# Pou2f1 (POU domain, class 2, transcription factor 1) in Mus musculus [P25425]

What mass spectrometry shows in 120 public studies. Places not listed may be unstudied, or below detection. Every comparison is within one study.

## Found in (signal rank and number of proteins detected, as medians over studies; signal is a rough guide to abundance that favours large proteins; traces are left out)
γδT17 cells: rank 410 of 6100 (1 study)
retinal progenitor cells: rank 1600 of 4700 (1 study)
pancreatic cancer cells: rank 2100 of 7100 (1 study)
bone marrow pro/pre-B cells: rank 1700 of 4200 (1 study)
lung tumor: rank 1800 of 4400 (1 study)
splenic red pulp macrophages: rank 2200 of 6400 (1 study)
neuroblastoma tumor: rank 2800 of 8200 (2 studies, 2200 to 3500)
hepatoma cells: rank 2900 of 8600 (1 study)
neural stem cells: rank 1900 of 3400 (1 study)
CGR8 cells: rank 2500 of 6000 (1 study)
activated B cells: rank 2900 of 7800 (2 studies, 2900 to 3000)
somites: rank 2900 of 7500 (1 study)
spleen: rank 3100 of 8100 (3 studies, 1500 to 5000)
posterior presomitic mesoderm: rank 3000 of 7400 (1 study)
anterior presomitic mesoderm: rank 3100 of 7500 (1 study)
Th2 cells: rank 3000 of 7200 (2 studies, 1100 to 4900)
pluripotent stem cells: rank 3000 of 7000 (1 study)
muscle satellite cells: rank 1900 of 2700 (1 study)
head: rank 2700 of 5800 (1 study)
ML-1 cells: rank 3100 of 7000 (1 study)
blood progenitor cells: rank 3400 of 8300 (1 study)
cultured microglia: rank 3100 of 7000 (1 study)
KPK cells: rank 2300 of 3700 (1 study)
microglia: rank 3000 of 6300 (5 studies, 1900 to 3600)
embryo: rank 2900 of 5700 (1 study)
gastruloids: rank 2500 of 4400 (1 study)
embryonic stem cells: rank 2700 of 5000 (17 studies, middle half 2300 to 3200)
B cells: rank 3200 of 6800 (2 studies, 2700 to 3700)
CD4+ T cells: rank 3500 of 7100 (6 studies, 810 to 3700)
preMegE bone marrow progenitors: rank 2700 of 4200 (1 study)
spermatocytes: rank 3500 of 7000 (1 study)
BMA3.1A7 cells: rank 3100 of 5500 (1 study)
spermatogonia: rank 3700 of 7300 (1 study)
liver: rank 3800 of 7600 (4 studies, 2100 to 5900)
mast cells: rank 3600 of 6600 (1 study)
preCFU-E bone marrow progenitors: rank 3000 of 4400 (1 study)
blastocyst: rank 3300 of 5200 (2 studies, 2400 to 4100)
peritoneal macrophages: rank 3800 of 6800 (1 study)
pancreatic islets: rank 4200 of 8500 (2 studies, 3300 to 5200)
T cells: rank 4000 of 7400 (1 study)
immortalized bone marrow-derived macrophages: rank 3200 of 4900 (2 studies, 2300 to 4100)
ovary: rank 4200 of 7900 (1 study)
IMG microglial cells: rank 4200 of 7700 (2 studies, 3300 to 5100)
LM3 cells: rank 3600 of 5800 (1 study)
intestine: rank 4200 of 7800 (2 studies, 4100 to 4400)
glomerulus: rank 4200 of 7400 (2 studies, 3400 to 4900)
blood myeloid cells: rank 3800 of 6000 (1 study)
retina: rank 4300 of 7700 (1 study)
cytotoxic T cells: rank 4000 of 6700 (4 studies, 3800 to 4100)
Hepa 1-6 cells: rank 3900 of 6100 (2 studies, 2600 to 5100)
hematopoietic progenitor cells: rank 4000 of 6600 (1 study)
intestinal epithelial cells: rank 4300 of 7300 (1 study)
muscle stem cells: rank 4200 of 6900 (1 study)
CD8+ T cells: rank 4200 of 6700 (7 studies, 2300 to 4700)
RAW264.7 cells: rank 3900 of 5700 (2 studies, 3700 to 4100)
MutuDC cells: rank 4200 of 6400 (1 study)
glomeruli: rank 5200 of 9700 (1 study)
BV-2 cells: rank 4400 of 7100 (2 studies, 4300 to 4600)
small cell lung cancer cells: rank 4000 of 5700 (1 study)
pancreas: rank 4700 of 7900 (1 study)
embryonic fibroblasts: rank 4400 of 6600 (2 studies, 3600 to 5100)
MH22a cells: rank 4300 of 6300 (1 study)
round spermatids: rank 4600 of 7000 (1 study)
testis: rank 5400 of 9600 (2 studies, 5300 to 5500)
thymus: rank 4900 of 7900 (2 studies)
kidney glomerulus: rank 5200 of 8800 (1 study)
forebrain: rank 5100 of 7600 (1 study)
embryo head: rank 5100 of 7400 (1 study)
subcutaneous adipose tissue: rank 5600 of 8700 (1 study)
visceral adipose tissue: rank 5800 of 8700 (1 study)
lung: rank 6000 of 8800 (4 studies, 3400 to 6600)
kidney: rank 6300 of 9400 (2 studies, 5600 to 7000)

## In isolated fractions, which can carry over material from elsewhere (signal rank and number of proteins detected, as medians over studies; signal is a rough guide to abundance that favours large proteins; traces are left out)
embryonic stem cells, nucleus: rank 670 of 4900 (2 studies)
embryonic stem cells, chromatin: rank 2300 of 7900 (1 study)

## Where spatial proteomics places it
nuclear chromatin: E14TG2a cells
chromatin: E14TG2a cells

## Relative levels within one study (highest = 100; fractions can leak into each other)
microglia 100, cultured microglia 33, BV-2 cells 12

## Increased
DSS colitis day 10 vs healthy — decellularized extracellular matrix of colon from mice — 2.3-fold (n=5)
DSS colitis day 80 vs healthy — decellularized extracellular matrix of colon from mice — 2.3-fold (n=5)
day 3 vs day 0 of reprogramming, wild-type — mouse embryonic fibroblasts and early iPSC colonies during reprogramming with Yamanaka factors — 2.7-fold (n=3)
day 3 vs day 0 of reprogramming, CYLD-deficient — mouse embryonic fibroblasts and early iPSC colonies during reprogramming with Yamanaka factors — 3-fold (n=3)
LPS (24 h) vs untreated, in wild type cells — immortalized adult-derived mouse microglial (IMG) cells — 1.5-fold (n=3)
450 mOsm/l medium vs 350 mOsm/l control, both at 37 °C — quiescent primary lung fibroblasts from mice, grown to confluence in culture — 1.3-fold (n=2)
Neisseria OMVs (50 µg/mL, 24 h) vs PBS — mouse macrophages in culture — 1.7-fold (n=3)
24 h 2D culture of primary hepatocytes vs whole liver — primary hepatocytes isolated from liver of adult male C57BL/6NTac mice and 2D-cultured vs liver of adult male C57BL/6NTac mice — 3-fold (n=8)
IFN-γ and LPS (24 h) vs untreated — mouse RAW264.7 macrophage cell line — 3.2-fold (n=3, technical repeats)
4 weeks vs 1 week of age — spleen of C57BL/6J mice — 1.6-fold (n=10)

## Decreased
LPS + IL-4 stimulation vs naive — primary B cells from mouse lymph nodes, activated in culture — 3.9-fold (n=3)
activated vs naive — primary B cells from mouse lymph nodes — 2-fold (n=3)
TLR9 ligand added vs none, in wild-type B cells stimulated with anti-IgM and anti-CD40 — splenic CD23+ B cells from mice, purified and stimulated in vitro — 1.5-fold (n=4)
TLR9 ligand added vs none, in Rock1 knockout B cells stimulated with anti-IgM and anti-CD40 — splenic CD23+ B cells from mice, purified and stimulated in vitro — 1.5-fold (n=4)
anti-CD40 + IL-4 (40 h) vs naive — B cells purified from lymph nodes of adult C57BL/6 mice — 2.3-fold (n=3)
anti-IgM + anti-CD40 + IL-4 (40 h) vs naive — B cells purified from lymph nodes of adult C57BL/6 mice — 2.2-fold (n=3)
anti-IgM + IL-4 (40 h) vs naive — B cells purified from lymph nodes of adult C57BL/6 mice — 1.9-fold (n=3)
Compound 27 Elovl1 inhibitor (7 days) vs vehicle — membrane fraction of bone marrow cells from INR leukemic mice co-cultured with bone marrow endothelial cells — 1.8-fold (n=3)
leukemia with heterozygous mutant IL7R vs control pro/pre-B cells — sorted CD45-intermediate B220-intermediate IgM-negative pro- and pre-B cell precursors from bone marrow of mice — 1.7-fold (n=3)
leukemia with homozygous mutant IL7R vs control pro/pre-B cells — sorted CD45-intermediate B220-intermediate IgM-negative pro- and pre-B cell precursors from bone marrow of mice — 1.5-fold (n=3)
CD3/CD28 activation for 48 h vs non-stimulated, empty vector — primary CD4+ T cells from mice transduced with an empty vector — 2-fold (n=4)
CYLD-deficient vs wild-type, day 3 of reprogramming — mouse embryonic fibroblasts and early iPSC colonies during reprogramming with Yamanaka factors — 1.8-fold (n=3)
4 weeks vs 1 week of age — kidney of C57BL/6J mice — 4.1-fold (n=10)
zygotene vs leptotene spermatocytes — sorted male germ cells from mouse testis — 1.6-fold (n=3)
cold (5 °C) vs thermoneutral (30 °C), 3 weeks — subcutaneous white adipose tissue of male C57BL/6J mice — 2-fold (n=5)
pathogenic Th2 (TSLP + anti-GITR) vs classical Th2 polarisation, in HDAC1 knockout cells — in vitro polarised CD4+ T cells from spleen and lymph nodes of mice — 1.6-fold (n=4)

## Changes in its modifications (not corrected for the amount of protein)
S371 phosphorylation (P25425): 4OHT induction of cRAF-ErT2 (2 h) vs non-induced, both with DMSO — Erk1-knockout, Erk2-null mouse embryonic stem cells expressing analogue-sensitive Erk2 Q103A and inducible cRAF-ErT2 — 1.4-fold higher (n=3)
S388 phosphorylation (P25425): 32 °C vs 37 °C, both in 350 mOsm/l medium — quiescent primary lung fibroblasts from mice, grown to confluence in culture — 2.3-fold lower (n=2)
T277 phosphorylation (P25425): 4OHT induction of cRAF-ErT2 (2 h) vs non-induced, both with DMSO — Erk1-knockout, Erk2-null mouse embryonic stem cells expressing analogue-sensitive Erk2 Q103A and inducible cRAF-ErT2 — 1.5-fold lower (n=3)
T277 phosphorylation (P25425): 1-NM-PP1 vs DMSO pretreatment, both with 4OHT induction — Erk1-knockout, Erk2-null mouse embryonic stem cells expressing analogue-sensitive Erk2 Q103A and inducible cRAF-ErT2 — 1.4-fold higher (n=3)
T387 phosphorylation (P25425): 32 °C vs 37 °C, both in 350 mOsm/l medium — quiescent primary lung fibroblasts from mice, grown to confluence in culture — 1.6-fold lower (n=2)